cGMP

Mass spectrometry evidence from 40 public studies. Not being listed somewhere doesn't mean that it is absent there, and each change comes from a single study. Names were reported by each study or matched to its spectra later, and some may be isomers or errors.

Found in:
* urine (Homo sapiens) — 6 studies
* liver (Mus musculus) — 2 studies
* kidney (Mus musculus) — 2 studies
* infected red blood cells (Plasmodium falciparum with Homo sapiens) — 2 studies
* sea ice (microbial community) — 2 studies
* L1 larva (Caenorhabditis elegans) — 1 study
* mother bulb (Corydalis yanhusuo) — 1 study
* son bulb (Corydalis yanhusuo) — 1 study
* pancreas (Homo sapiens) — 1 study
* blood serum (Homo sapiens) — 1 study
* HepG2 cells (Homo sapiens) — 1 study
* jejunum lumen (Homo sapiens) — 1 study
* intestinal lumen (Homo sapiens) — 1 study
* stool (Homo sapiens) — 1 study
* left ventricle (Homo sapiens) — 1 study
* right atrium (Homo sapiens) — 1 study
* right ventricle (Homo sapiens) — 1 study
* iPSC-derived forebrain neurons (Homo sapiens) — 1 study
* blood plasma (Macaca mulatta) — 1 study
* urine (Mus musculus with Anaerostipes sp.) — 1 study
* urine (Mus musculus with Citrobacter portucalensis) — 1 study
* tumor-associated myeloid cells (Mus musculus) — 1 study
* lung (Mus musculus) — 1 study
* bladder (Mus musculus) — 1 study
* blood plasma (Mus musculus) — 1 study
* spleen (Mus musculus) — 1 study
* flag leaf (Oryza sativa) — 1 study
* leaf (Oryza sativa) — 1 study
* gill (Palaemon serratus) — 1 study
* hepatopancreas (Palaemon serratus) — 1 study
* muscle (Palaemon serratus) — 1 study
* nervous gland (Palaemon serratus) — 1 study
* gonad (Palaemon serratus) — 1 study
* infected red blood cells (Plasmodium falciparum) — 1 study
* fruit (Prunus armeniaca) — 1 study
* blood plasma (Rattus norvegicus) — 1 study
* cultured cells (Sinorhizobium meliloti) — 1 study
* tadpole (Xenopus tropicalis) — 1 study
* whole tadpole (Xenopus tropicalis) — 1 study
* open ocean surface seawater (microbial community) — 1 study
* seawater (microbial community) — 1 study

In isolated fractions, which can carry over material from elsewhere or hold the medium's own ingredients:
* cultured cells, culture medium (Acutalibacter muris) — 1 study
* cultured cells, culture medium (Akkermansia muciniphila) — 1 study
* cultured cells, culture medium (Bacteroides caecimuris) — 1 study
* cultured cells, culture medium (Bifidobacterium animalis) — 1 study
* cultured cells, culture medium (Blautia coccoides) — 1 study
* cultured cells, culture medium (Clostridium innocuum) — 1 study
* cultured cells, culture medium (Enterocloster clostridioformis) — 1 study
* cultured cells, culture medium (Enterococcus faecalis) — 1 study
* cultured cells, culture medium (Escherichia coli) — 1 study
* cultured cells, culture medium (Limosilactobacillus reuteri) — 1 study
* cultured cells, culture medium (Muribaculum intestinale) — 1 study
* cultured cells, culture medium (Turicimonas muris) — 1 study
* reactor water, culture medium (microbial community) — 1 study

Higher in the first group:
* pSymA deletion vs wild type — intracellular metabolites of Sinorhizobium meliloti Rm2011 cells grown in M9 minimal medium with sucrose — 2.5× (n=5)
* male vs female gonads — gonads of adult male Palaemon serratus prawns vs gonads of adult female Palaemon serratus prawns — 17× (n=10)
* high-fat diet with 1.5% BHA vs high-fat diet alone — liver of adult male and female C57BL/6J mice — 39× (n=14)
* human IMPDH2 S160del overexpression vs uninjected — whole stage 41 Xenopus tropicalis tadpoles — 1.8× (n=5)

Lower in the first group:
* Muribaculum intestinale culture vs uninoculated medium — culture supernatant of Muribaculum intestinale grown anaerobically in modified BHI broth vs uninoculated modified BHI broth processed like culture supernatants — 5.4× (n=4)
* ceftolozane/tazobactam 9 g/day vs untreated, at 47 h — culture supernatant of Pseudomonas aeruginosa CW41 in a hollow-fiber infection model — 2.8× (n=3)
* ZY19489 (10x IC50, 2.5 h) vs no drug — MACS-purified trophozoite-stage Plasmodium falciparum Dd2 infected red blood cells — 6.3× (n=3)
* maturity period vs expansion period — mother bulbs of field-grown Corydalis yanhusuo — 1.7× (n=3)
* maturity period vs expansion period — son bulbs of field-grown Corydalis yanhusuo — 4× (n=3)

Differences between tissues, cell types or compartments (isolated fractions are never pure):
* son bulb vs mother bulb, expansion period — Corydalis yanhusuo — 1.8× higher (n=3)